**Homo sapiens ALOX12 – Polyunsaturated fatty acid lipoxygenase ALOX12**

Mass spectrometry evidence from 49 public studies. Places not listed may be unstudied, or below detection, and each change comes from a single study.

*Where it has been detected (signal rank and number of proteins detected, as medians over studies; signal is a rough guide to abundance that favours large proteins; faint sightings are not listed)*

amniotic fluid cells [no. 100 of 2700 (1 study)]
platelets [no. 180 of 3100 (7 studies, 160 to 690)]
cerebral thrombus [no. 94 of 530 (1 study)]
blood platelets [no. 220 of 2600 (4 studies, 130 to 570)]
cervix [no. 150 of 460 (1 study)]
occipital artery [no. 530 of 4200 (1 study)]
uterine fluid [no. 710 of 2400 (1 study)]
thrombus [no. 680 of 1800 (2 studies, 160 to 1200)]
peripheral blood mononuclear cells [no. 1300 of 6300 (3 studies, 450 to 1700)]
saliva (microbial community with Homo sapiens) [no. 580 of 1100 (1 study)]
temporal artery [no. 1200 of 4200 (1 study)]
granulosa cells [no. 1400 of 5700 (1 study)]
esophagus [no. 1100 of 3400 (3 studies, 770 to 2100)]
saliva [no. 700 of 1200 (1 study)]
mural thrombus [no. 1100 of 1700 (1 study)]
sputum [no. 1300 of 2200 (2 studies, 910 to 1700)]
blood [no. 1600 of 3400 (1 study)]
MV4-11 cells [no. 2900 of 5600 (2 studies, 2500 to 3300)]
HEL cells [no. 2900 of 5500 (1 study)]
high-grade glioma [no. 2900 of 4600 (1 study)]
colon organoids [no. 3900 of 7500 (1 study)]
transplanted colon organoids [no. 3900 of 6700 (1 study)]
HEL92.1.7 cells [no. 3700 of 5800 (1 study)]
MOLM-13 cells [no. 3900 of 5800 (1 study)]
choroid plexus organoids [no. 4300 of 6300 (1 study)]
head and neck squamous cell carcinoma tumor [no. 5300 of 9200 (1 study)]
KYSE-270 cells [no. 5300 of 8300 (1 study)]
A431 cells [no. 5400 of 8000 (2 studies, 5300 to 5600)]

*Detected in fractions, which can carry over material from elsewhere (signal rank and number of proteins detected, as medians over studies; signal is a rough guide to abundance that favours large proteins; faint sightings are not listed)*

platelets, extracellular vesicles [no. 140 of 810 (1 study)]
platelets, secretome [no. 300 of 1900 (1 study)]
blood plasma, extracellular vesicles [no. 320 of 1700 (4 studies, 250 to 380)]

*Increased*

skin tape strips from adults with moderate-to-severe atopic dermatitis, abrocitinib arm | abrocitinib 4 weeks vs before treatment, lesional skin | 1.8-fold (n=11)
tissue-engineered human veins | reconditioning with whole blood vs decellularized | 3.1-fold (n=15)